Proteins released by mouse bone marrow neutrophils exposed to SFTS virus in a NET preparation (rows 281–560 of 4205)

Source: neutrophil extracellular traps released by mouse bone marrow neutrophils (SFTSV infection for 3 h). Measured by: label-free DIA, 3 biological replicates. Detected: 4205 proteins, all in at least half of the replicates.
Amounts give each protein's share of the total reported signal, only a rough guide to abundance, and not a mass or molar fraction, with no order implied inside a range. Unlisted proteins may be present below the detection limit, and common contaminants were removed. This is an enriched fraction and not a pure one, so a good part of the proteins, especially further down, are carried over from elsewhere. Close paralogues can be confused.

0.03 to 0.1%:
Acot7 [Q91V12]: annotated in: cytoplasm and cytosol; Akr1b7 [P21300]: annotated in: cytoplasm; Alyref [O08583]: annotated in: nucleus and cytoplasm; Anxa7 [Q07076]; Aprt [P08030]: annotated in: cytoplasm; Arf4/Arf1/Arf5/… [P61750]: annotated in: Golgi and membrane; Atp6v1a [P50516]: annotated in: cytoplasm and cytosol; B2m [P01887]: annotated in: secreted; Bin2 [D3Z6Q9]: annotated in: cytoplasm and cell projection.
Capn1 [O35350]: annotated in: cytoplasm and cell membrane; Capza2 [P47754]; Casp6 [O08738]: annotated in: cytoplasm and nucleus; Cct2 [P80314]: annotated in: cytoplasm; Cnn2 [Q08093]; Col18a1 [P39061]: annotated in: secreted and extracellular space; Col3a1 [P08121]: annotated in: secreted and extracellular space; Copa [Q8CIE6]: annotated in: cytoplasm and Golgi; Coro1b [Q9WUM3]: annotated in: cytoplasm and cytoskeleton.
Coro7 [Q9D2V7]: annotated in: Golgi and cytoplasmic vesicle; Cst3 [P21460]: annotated in: secreted; Ctsb [P10605]: annotated in: lysosome and melanosome; Ctsz [Q9WUU7]: annotated in: lysosome; Cuta [Q9CQ89]; Cyba [Q61462]: annotated in: cell membrane; Cycs [P62897]: annotated in: mitochondrion; Cyfip2 [Q5SQX6]: annotated in: cytoplasm and nucleus; Ddb1 [Q3U1J4]: annotated in: cytoplasm and nucleus.
Ddx39b [Q9Z1N5]: annotated in: nucleus and cytoplasm; Eef1b [O70251]; Eef1d [P57776]: annotated in: nucleus; Efhd2 [Q9D8Y0]: annotated in: membrane raft; Eif4a1 [P60843]: annotated in: cytoplasm and perinuclear region; Elavl1 [P70372]: annotated in: cytoplasm and nucleus; Erh [P84089]: annotated in: nucleus; Etf1 [Q8BWY3]: annotated in: cytoplasm; F2 [P19221].
Fbln1 [Q08879]: annotated in: secreted and extracellular space; Fstl1 [Q62356]: annotated in: secreted; Gart [Q64737]; Gbe1 [Q9D6Y9]; Gpx4 [O70325]: annotated in: mitochondrion and cytoplasm; Grb2 [Q60631]: annotated in: nucleus and cytoplasm; H1-1 [P43275]: annotated in: nucleus and chromosome; H2ac21 [Q64522]: annotated in: nucleus and chromosome; H2ac4/H2ac6/H2ac7/… [C0HKE1]: annotated in: nucleus and chromosome.
Hgfac [Q9R098]: annotated in: secreted; Hint1 [P70349]: annotated in: cytoplasm and nucleus; Hnrnpab [Q99020]: annotated in: nucleus and cytoplasm; Hnrnpc [Q9Z204]: annotated in: nucleus; Hnrnpd [Q60668]: annotated in: nucleus and cytoplasm; Hnrnpf [Q9Z2X1]: annotated in: nucleus and nucleoplasm; Hnrnpl [Q8R081]: annotated in: nucleus and nucleoplasm; Hspa1l [P16627]; Hspa4 [Q61316]: annotated in: cytoplasm.
Hspg2 [Q05793]: annotated in: secreted and extracellular space; Il36g [Q8R460]: annotated in: cytoplasm and secreted; Ilk [O55222]: annotated in: cell junction and focal adhesion; Impa1 [O55023]: annotated in: cytoplasm; Inhca [Q9DBD0]: annotated in: secreted; Kpnb1 [P70168]: annotated in: cytoplasm and nucleus; Lmnb1 [P14733]: annotated in: nucleus; Lsm3 [P62311]: annotated in: nucleus; Manf [Q9CXI5]: annotated in: secreted and endoplasmic reticulum.
Naca [P70670]: annotated in: cytoplasm and nucleus; Ncl [P09405]: annotated in: nucleus and nucleolus; Nherf1 [P70441]: annotated in: cytoplasm and apical cell membrane; Olfm4 [Q3UZZ4]: annotated in: secreted and extracellular space; Otub1 [Q7TQI3]: annotated in: cytoplasm; Padi4 [Q9Z183]: annotated in: cytoplasm and nucleus; Park7 [Q99LX0]: annotated in: cell membrane and cytoplasm; Pcbp2 [Q61990]: annotated in: nucleus and cytoplasm; Phgdh [Q61753].
Plbd1 [Q8VCI0]: annotated in: lysosome; Plin3 [Q9DBG5]: annotated in: lipid droplet and endosome membrane; Ppp3ca [P63328]: annotated in: cytoplasm and cell membrane; Prdx2 [Q61171]: annotated in: cytoplasm; Psma2 [P49722]: annotated in: cytoplasm and nucleus; Psma7 [Q9Z2U0]: annotated in: cytoplasm and nucleus; Psmb4 [P99026]: annotated in: cytoplasm and nucleus; Psmb7 [P70195]: annotated in: cytoplasm and nucleus; Psme1 [P97371].
Psme2 [P97372]; Psph [Q99LS3]: annotated in: cytoplasm and cytosol; Ptbp1 [P17225]: annotated in: nucleus; Ptma [P26350]: annotated in: nucleus; Ptpa [P58389]: annotated in: cytoplasm and nucleus; Ptprc [P06800]: annotated in: cell membrane and membrane raft; Rab1b [Q9D1G1]: annotated in: cytoplasm and membrane; Rab7a [P51150]: annotated in: cytoplasmic vesicle and phagosome membrane; Rbbp4/Rbbp7 [Q60972]: annotated in: nucleus and chromosome.
Rbm3 [O89086]: annotated in: nucleus and cytoplasm; Rcc2 [Q8BK67]: annotated in: nucleus and nucleolus; Rnh1 [Q91VI7]: annotated in: cytoplasm and nucleus; Rpl12 [P35979]: annotated in: cytoplasm; Rpl14 [Q9CR57]: annotated in: cytoplasm; Rpl19 [P84099]: annotated in: cytoplasm; Rpl28 [P41105]: annotated in: cytoplasm; Rpl3 [P27659]: annotated in: nucleus and nucleolus; Rpl30 [P62889]: annotated in: cytoplasm.
Rpl5 [P47962]: annotated in: cytoplasm and nucleus; Rplp2 [P99027]; Rps12 [P63323]: annotated in: nucleus and nucleolus; Rps14 [P62264]: annotated in: cytoplasm and nucleus; Rps25 [P62852]: annotated in: cytoplasm; Rps3 [P62908]: annotated in: cytoplasm and nucleus; Rps4x [P62702]: annotated in: cytoplasm and nucleus; Rps6 [P62754]: annotated in: cytoplasm and nucleus; Rpsa [P14206]: annotated in: cell membrane and cytoplasm.
S100a13 [P97352]: annotated in: cytoplasm and secreted; Sema7a [Q9QUR8]: annotated in: cell membrane; Set [Q9EQU5]: annotated in: cytoplasm and cytosol; Sf3b2 [Q3UJB0]: annotated in: nucleus; Sod2 [P09671]: annotated in: mitochondrion; Sparc [P07214]: annotated in: secreted and extracellular space; Stip1 [Q60864]: annotated in: cytoplasm and nucleus; Sumo1 [P63166]: annotated in: nucleus and cytoplasm; Syncrip [Q7TMK9]: annotated in: nucleus and nucleoplasm.
Tpt1 [P63028]: annotated in: cytoplasm; Uap1l1 [Q3TW96]; Ube2l3 [P68037]: annotated in: nucleus and cytoplasm; Ube2n [P61089]: annotated in: nucleus and cytoplasm; Vat1 [Q62465]: annotated in: cytoplasm and mitochondrion; Vcan [Q62059]: annotated in: secreted and extracellular space; Vps26a [P40336]: annotated in: cytoplasm and endosome membrane; Vps35 [Q9EQH3]: annotated in: cytoplasm and membrane; Ywhah [P68510]: annotated in: cytoplasm.
Zyx [Q62523]: annotated in: cytoplasm and cytoskeleton.

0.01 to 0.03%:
Abi1 [Q8CBW3]: annotated in: cytoplasm and nucleus; Acp1 [Q9D358]: annotated in: cytoplasm; Ada [P03958]: annotated in: cell membrane and cell junction; Akr1a1 [Q9JII6]: annotated in: cytoplasm and cytosol; Anp32a [O35381]: annotated in: nucleus and cytoplasm; Anxa6 [P14824]: annotated in: cytoplasm and melanosome; Apex1 [P28352]: annotated in: nucleus and nucleolus; App [P12023]: annotated in: cell membrane and membrane; Arrb2 [Q91YI4]: annotated in: cytoplasm and nucleus; Atg7 [Q9D906]: annotated in: cytoplasm and preautophagosomal structure; Atp5f1b [P56480]: annotated in: mitochondrion; Atp6v1b2 [P62814]: annotated in: apical cell membrane and melanosome.
Atp6v1e1 [P50518]: annotated in: apical cell membrane and cytoplasmic vesicle; Atp6v1g1 [Q9CR51]: annotated in: apical cell membrane; Bpgm [P15327]; C4b [P01029]: annotated in: secreted and cell surface; Calu [O35887]: annotated in: endoplasmic reticulum and Golgi; Capns1 [O88456]: annotated in: cytoplasm and cell membrane; Cbr3 [Q8K354]: annotated in: cytoplasm; Cbx1 [P83917]: annotated in: nucleus; Cct4 [P80315]: annotated in: cytoplasm and melanosome; Cct5 [P80316]: annotated in: cytoplasm and cytoskeleton; Cct6a [P80317]: annotated in: cytoplasm; Cdv3 [Q4VAA2]: annotated in: cytoplasm.
Clta [O08585]: annotated in: cytoplasmic vesicle membrane and membrane; Cmpk2 [Q3U5Q7]: annotated in: mitochondrion; Cndp2 [Q9D1A2]: annotated in: cytoplasm; Col6a2 [Q02788]: annotated in: secreted and extracellular space; Comp [Q9R0G6]: annotated in: secreted and extracellular space; Copb2 [O55029]: annotated in: cytoplasm and cytosol; Cpne1 [Q8C166]: annotated in: nucleus and cytoplasm; Crk [Q64010]: annotated in: cytoplasm and cell membrane; Cryz [P47199]: annotated in: cytoplasm; Dbnl [Q62418]: annotated in: cytoplasm and cytoskeleton; Dnajb11 [Q99KV1]: annotated in: endoplasmic reticulum; Dok3 [Q9QZK7]: annotated in: cytoplasm and cell membrane.
Dynll1 [P63168]: annotated in: cytoplasm and cytoskeleton; Dynlrb1 [P62627]: annotated in: cytoplasm and cytoskeleton; Ear6 [Q923L7]; Ehd1 [Q9WVK4]: annotated in: recycling endosome membrane and early endosome membrane; Eif2s1 [Q6ZWX6]: annotated in: cytoplasm and stress granule; Eif3e [P60229]: annotated in: cytoplasm and nucleus; Eif4a3 [Q91VC3]: annotated in: nucleus and cytoplasm; Eif4b [Q8BGD9]; Eif4e [P63073]: annotated in: cytoplasm and p-body; Eml2 [Q7TNG5]: annotated in: cytoplasm and cytoskeleton; Esd [Q9R0P3]: annotated in: cytoplasm and cytoplasmic vesicle; Fkbp2 [P45878]: annotated in: endoplasmic reticulum.
Gnb1/Gnb2 [P62874]; Got2 [P05202]: annotated in: mitochondrion and cell membrane; Gyg1 [Q9R062]: annotated in: cytoplasm and nucleus; H2az1/H2az2 [P0C0S6]: annotated in: nucleus and chromosome; H2bc21 [Q64524]: annotated in: nucleus and chromosome; Hba-a1 [Q91VB8]; Hdgf [P51859]: annotated in: nucleus and cytoplasm; Hexa [P29416]: annotated in: lysosome; Hnrnpm [Q9D0E1]: annotated in: nucleus; Hpcal1 [P62748]: annotated in: membrane; Hspd1 [P63038]: annotated in: mitochondrion; Ide [Q9JHR7]: annotated in: cytoplasm and cytosol.
Igfbp3 [P47878]: annotated in: secreted; Il16 [O54824]: annotated in: secreted and cytoplasm; Ilf2 [Q9CXY6]: annotated in: nucleus and nucleolus; Ilf3 [Q9Z1X4]: annotated in: nucleus and nucleolus; Ipo5 [Q8BKC5]: annotated in: cytoplasm and nucleus; Khsrp [Q3U0V1]: annotated in: nucleus and cytoplasm; Lbr [Q3U9G9]: annotated in: nucleus and cytoplasm; Lfng [O09010]: annotated in: Golgi; Macroh2a1 [Q9QZQ8]: annotated in: nucleus and chromosome; Mapk1 [P63085]: annotated in: cytoplasm and cytoskeleton; Marcksl1 [P28667]: annotated in: cytoplasm and cytoskeleton; Mug1 [P28665]: annotated in: secreted.
Myo1f [P70248]; Nedd8 [P29595]: annotated in: nucleus; Nhsl2 [B1AXH1]; Nsfl1c [Q9CZ44]: annotated in: nucleus and Golgi; Nutf2 [P61971]: annotated in: cytoplasm and cytosol; Parvg [Q9ERD8]: annotated in: cell junction and focal adhesion; Pcbd1 [P61458]: annotated in: cytoplasm and nucleus; Pcna [P17918]: annotated in: nucleus; Pdap1 [Q3UHX2]; Pdcd10 [Q8VE70]: annotated in: cytoplasm and Golgi; Pdia4 [P08003]: annotated in: endoplasmic reticulum and melanosome; Pfn2 [Q9JJV2]: annotated in: cytoplasm and cytoskeleton.
Pgm1 [Q9D0F9]: annotated in: cytoplasm; Plcb3 [P51432]: annotated in: cytoplasm and membrane; Plcg2 [Q8CIH5]: annotated in: membrane raft; Plec [Q9QXS1]: annotated in: cytoplasm and cytoskeleton; Plek [Q9JHK5]; Ppp2cb/Ppp2ca [P62715]: annotated in: cytoplasm and nucleus; Psmb5 [O55234]: annotated in: cytoplasm and nucleus; Psmc3 [O88685]: annotated in: cytoplasm and nucleus; Psmd6 [Q99JI4]; Qsox1 [Q8BND5]: annotated in: Golgi and secreted; Rab11b [P46638]: annotated in: recycling endosome membrane and cytoplasmic vesicle; Rab5c [P35278]: annotated in: cell membrane and early endosome membrane.
Rap1a/Rap1b [P62835]: annotated in: cell membrane and cell junction; Rcsd1 [Q3UZA1]; Rhog [P84096]: annotated in: cell membrane; Rpia [P47968]; Rpl10a [P53026]: annotated in: cytoplasm; Rpl11 [Q9CXW4]: annotated in: nucleus and nucleolus; Rpl13 [P47963]: annotated in: cytoplasm; Rpl17 [Q9CPR4]: annotated in: cytoplasm; Rpl18 [P35980]: annotated in: cytoplasm and cytosol; Rpl26 [P61255]: annotated in: cytoplasm; Rpl27a [P14115]: annotated in: cytoplasm; Rpl6 [P47911]: annotated in: cytoplasm and cytosol.
Rpl7a [P12970]: annotated in: cytoplasm; Rps11 [P62281]: annotated in: cytoplasm and nucleus; Rps16 [P14131]: annotated in: cytoplasm and nucleus; Rps19 [Q9CZX8]: annotated in: cytoplasm and nucleus; Rps20 [P60867]: annotated in: cytoplasm; Rps3a [P97351]: annotated in: cytoplasm and nucleus; Rps5 [P97461]: annotated in: cytoplasm and nucleus; Rps8 [P62242]: annotated in: cytoplasm and membrane; Rps9 [Q6ZWN5]: annotated in: cytoplasm and nucleus; Sars1 [P26638]: annotated in: cytoplasm and nucleus; Serbp1 [Q9CY58]: annotated in: cytoplasm and nucleus; Sf3b3 [Q921M3]: annotated in: nucleus.
Sf3b6 [P59708]: annotated in: nucleus; Sh3bgrl [Q9JJU8]: annotated in: cytoplasm and cytosol; Slc2a3 [P32037]: annotated in: cell membrane and perikaryon; Sms [P97355]; Snd1 [Q78PY7]: annotated in: cytoplasm and nucleus; Snrpa1 [P57784]: annotated in: nucleus; Snrpd2 [P62317]: annotated in: cytoplasm and cytosol; Sptan1 [P16546]: annotated in: cytoplasm and cytoskeleton; Srsf6 [Q3TWW8]: annotated in: nucleus; St13 [Q99L47]: annotated in: cytoplasm; Stat1 [P42225]: annotated in: cytoplasm and nucleus; Stmn1 [P54227]: annotated in: cytoplasm and cytoskeleton.
Tars1 [Q9D0R2]: annotated in: cytoplasm; Timp2 [P25785]: annotated in: secreted; Tma7 [Q8K003]; Tpm2 [P58774]: annotated in: cytoplasm and cytoskeleton; Tsn [Q62348]: annotated in: cytoplasm and nucleus; Tubb4b/Tubb5/Tubb2a/… [P68372]: annotated in: cytoplasm and cytoskeleton; Twf2 [Q9Z0P5]: annotated in: cytoplasm and cytoskeleton; Txndc17 [Q9CQM5]: annotated in: cytoplasm; Uba1y/Uba1 [P31254]; Ube2i [P63280]: annotated in: nucleus and cytoplasm; Ube2k [P61087]: annotated in: cytoplasm; Ube2m [P61082].
Uchl1 [Q9R0P9]: annotated in: cytoplasm and endoplasmic reticulum; Ufm1 [P61961]: annotated in: nucleus and cytoplasm; Ugdh [O70475]; Ugp2 [Q91ZJ5]: annotated in: cytoplasm; Usp5 [P56399]: annotated in: cytoplasm and stress granule; Vgf [Q0VGU4]: annotated in: secreted and cytoplasmic vesicle; Vps29 [Q9QZ88]: annotated in: cytoplasm and membrane; Vta1 [Q9CR26]: annotated in: cytoplasm and endosome membrane; Xrcc6 [P23475]: annotated in: nucleus and chromosome.